== Idua (Alpha-L-iduronidase), Rattus norvegicus ==

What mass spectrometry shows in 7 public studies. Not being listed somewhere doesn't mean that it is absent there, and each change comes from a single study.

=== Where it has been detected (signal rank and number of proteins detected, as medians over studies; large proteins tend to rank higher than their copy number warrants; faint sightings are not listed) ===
bone marrow mesenchymal stromal cells [no. 3500 of 7300 (1 study)]
PC12 cells [no. 2600 of 3900 (1 study)]
atrial cardiomyocytes [no. 2900 of 4400 (1 study)]
NR8383 cells [no. 3500 of 6000 (1 study)]
INS-1E cells [no. 5200 of 10000 (1 study)]

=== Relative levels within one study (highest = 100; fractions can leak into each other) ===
fractions of INS-1E cells: membranes 100, whole 52, nucleus 33, cytoplasm 6

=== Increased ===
membrane-enriched fraction of rat L6 myoblast cell line differentiated into myotubes; 3 days of differentiation vs undifferentiated myoblasts: 2.1-fold (n=3)
membrane-enriched fraction of rat L6 myoblast cell line differentiated into myotubes; 7-day myotubes vs undifferentiated myoblasts: 2.2-fold (n=3)

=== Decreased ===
angiotumoroids of primary rat breast tumor cells co-cultured with adipose-derived microvascular fragments in low-attachment culture vs spheroids of rat adipose-derived microvascular fragments grown in low-attachment culture; angiotumoroid (tumor cells plus microvascular fragments) vs microvascular fragment spheroid: 1.7-fold (n=4)

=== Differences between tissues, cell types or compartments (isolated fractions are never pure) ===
Rattus norvegicus INS-1E cells; cytoplasm vs total lysate: 11-fold lower (n=3)
Rattus norvegicus INS-1E cells; membrane fraction vs total lysate: 1.6-fold higher (n=3)
Rattus norvegicus INS-1E cells; nucleus vs total lysate: 1.6-fold lower (n=3)